Negative-ion lipid profile of retina from lean db/m control mice

Retinas were taken from db/m mice, the lean heterozygous controls for the db/db model of type 2 diabetes, and their lipids were measured by reversed-phase LC-MS in negative ion mode. The retina, and especially photoreceptor outer segment membranes, is known for its high content of docosahexaenoic acid (22:6). Phosphatidylcholines appear only as adducts in this mode.

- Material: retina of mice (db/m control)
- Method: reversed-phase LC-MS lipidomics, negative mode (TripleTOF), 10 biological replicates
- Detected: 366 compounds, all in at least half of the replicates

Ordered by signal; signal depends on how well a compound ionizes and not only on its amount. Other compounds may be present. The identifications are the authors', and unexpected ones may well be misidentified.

- PE 40:6
- PE P-40:6
- PE 38:6
- PE P-38:4
- Arachidonic acid
- PE P-38:6
- PS 40:6
- PE P-36:4
- PE 38:4
- PC 32:0
- FA 18:1
- PE 44:12
- PS 38:4
- PC 36:1
- PE P-38:5
- PS 44:12
- PC 34:0
- PE 40:5
- PE 38:5
- PI 34:1
- PE P-40:5
- PE 40:7
- PC 40:6
- PE P-40:4
- PE 36:1
- PC 38:6
- PS 34:0
- PG 34:0
- PE 44:11
- FA 20:0
- PI 38:4
- PS 40:5
- PE 42:9
- PE 34:0
- PS 44:11
- PE 36:5
- PE P-36:1
- PC 44:12
- PE 40:8
- PG 34:1
- PE 40:4
- PE P-34:0
- PE P-38:3
- FA 18:2
- PS 36:1
- PE P-34:1
- PC 40:9
- CL 74:9
- PE 38:3
- PI 40:7
- PC 38:4
- PI 38:6
- PE P-36:3
- PS 38:3
- PE 34:1
- PE P-42:6
- PC 32:1
- PC 36:2
- PE P-40:3
- PC 34:2
- PE 36:3
- PC 36:4
- PI 36:4
- PE P-36:5
- PE P-36:2
- PI 38:5
- LPE 22:6
- PC 40:5
- PE 38:2
- PA 35:1
- PS 40:4
- PE 36:2
- PC 30:0
- PS 36:2
- PG 38:4
- PS 44:10
- PE 42:10
- PC 38:5
- PG 36:2
- PE P-42:5
- PE 44:10
- PC 40:7
- PC 36:0
- PE 42:6
- PS 42:4
- PE 42:8
- CL 74:3
- PG 44:12
- MGDG 37:4
- PE P-34:2
- PC 36:3
- CL 74:5
- PS 42:8
- FA 20:2
- PE 38:1
- PS 38:5
- PE 34:2
- FA 22:0
- PI 38:3
- LPE 18:0
- FA 20:1
- PC 44:11
- FA 24:0
- PI 40:6
- PE P-38:1
- CL 78:3
- PE 39:6
- PG 36:4
- PC 38:2
- PC 36:5
- PC 38:1
- PE 42:11
- PI 36:1
- PE P-32:0
- PE P-42:4
- PE 32:1
- PA 38:4
- PE P-38:2
- PS 40:7
- PC 38:3
- PG 36:3
- PC 40:8
- PG 38:6
- PC 42:6
- PS 42:2
- PS 35:1
- PG 36:1
- PE 41:6
- PE 32:0
- PE 42:7
- PS 41:6
- PC 42:11
- PE 38:7
- PE 40:3
- PE 39:7
- PC 31:0
- PC 34:3
- PI 36:3
- PE 34:3
- PC 48:6
- PC 35:1
- PA 33:0
- PC 33:1
- PE 40:9
- PS 38:2
- PS 34:1
- PC 37:6
- CL 78:13
- PA 39:6
- PG 38:3
- PE P-36:0
- PC 42:10
- PA 34:0
- PE 36:6
- PS 46:10
- PE 36:0
- PC 40:4
- PE 42:4
- PG 32:0
- PS 38:1
- CL 70:5
- PI 37:4
- LPE 20:4
- PG 40:7
- PI 40:5
- PC 33:0
- PC 32:2
- PG 38:5
- PC 35:0
- PA 40:6
- PI 34:2
- LPE 16:0
- PE P-32:1
- PS 42:9
- PG 44:11
- CL 72:1
- PC 38:7
- PS 36:3
- LPE 18:1
- PS 38:6
- PE 30:0
- PC 30:1
- PS 42:10
- PA 40:5
- PI 36:2
- PC 42:9
- PG 36:0
- PS 42:7
- PS 36:4
- PC 37:1
- CL 68:1
- PE 37:6
- PC 39:6
- FA 22:3
- PG 34:2
- PC 35:3
- PE 37:5
- PC 42:5
- PC 42:8
- PI 40:4
- PC 42:1
- CL 70:1
- PE P-40:2
- PI 42:10
- PE 37:4
- PS 42:11
- PC 41:6
- FA 24:1
- PC 28:0
- PG 40:8
- PA 44:12
- FA 22:1
- PS 37:4
- PC 40:1
- PE P-40:1
- PG 42:10
- PC 35:4
- PE 35:4
- PG 38:2
- PS 35:2
- CL 72:5
- CL 72:4
- PC 40:2
- PE P-34:3
- PE 40:2
- LPE 22:5
- CL 74:7
- PE 39:4
- PG 36:5
- PI 39:4
- PC 44:10
- PC 24:6
- LPE 19:0
- PA 36:4
- PS 34:2
- PE P-38:0
- CL 76:9
- PE 35:1
- PC 39:7
- PE 40:1
- CL 72:7
- PC 40:3
- PE 40:10
- PE 32:2
- LPE 17:0
- PC 35:2
- PC 42:7
- PG 40:6
- PC 33:2
- PS 40:8
- CL 76:10
- CL 82:1
- PG 42:9
- CL 74:8
- PE 35:2
- PC 37:2
- PC 42:4
- CL 72:6
- PG 32:1
- CL 76:8
- PE 35:0
- LPE 22:4
- PG 33:0
- PE 42:1
- PA 38:6
- CL 70:4
- PG 44:10
- PA 36:3
- PC 35:5
- CL 72:8
- PC 46:6
- PC 39:5
- PA 42:1
- PE 34:4
- CerP 34:1
- PA 40:2
- PC 44:5
- CL 78:12
- PC 37:4
- FA 22:2
- PE 33:2
- PC 42:2
- PE P-33:1
- CL 76:11
- LPE 20:0
- PE 39:1
- PC 41:1
- LPE 20:3
- PA 34:1
- PE 33:1
- PE 33:0
- PE 42:2
- CL 70:7
- PE P-30:0
- PA 36:1
- PA 34:2
- PE 37:2
- CL 80:13
- PC 34:1
- PG 30:0
- FA 24:3
- PC 40:0
- PG 42:8
- PI 35:2
- FA 24:2
- PC 39:1
- PC 42:3
- PE 35:3
- PE 44:3
- LPE 18:2
- PE 37:1
- CL 72:3
- PA 42:2
- PS 36:5
- LPE 20:5
- PS 32:1
- PC 46:5
- PA 32:1
- MGDG 26:0
- CL 76:12
- PG 42:11
- PE P-42:1
- PG 34:3
- PC 37:3
- CL 76:3
- LPE 20:1
- PA 36:2
- PE 43:4
- PC 44:1
- LPE 20:2
- PC 39:4
- PC 44:4
- PA 38:3
- MGDG 34:1
- PE 31:1
- PA 38:1
- PA 44:1
- PS 46:6
- LPE 22:0
- CerP 34:2
- PA 38:2
- LPE 16:1
- PC 43:1
- PS 34:3
- PE 36:4
- PE 41:1
- PC 20:0
- LPE 24:0
- LPE 24:4
- PG 38:7
- PC 44:2
- PC 43:2
- PE 44:1
- LPE 17:1
- PG 40:9
- LPE 14:0
- PE 44:2
- PC 46:4
- LPE 24:1
- PE 43:1
- PC 44:3
- PS 42:1
- PC 45:4
- PC 46:1
- PC 46:2
- LPE 22:1

Docosahexaenoate-rich species dominate the phospholipids: PE 40:6, PE 38:6 and PS 40:6, together with the very-long polyunsaturated PE 44:12 and PS 44:12 that match two 22:6 chains. This pattern is characteristic of photoreceptor membranes.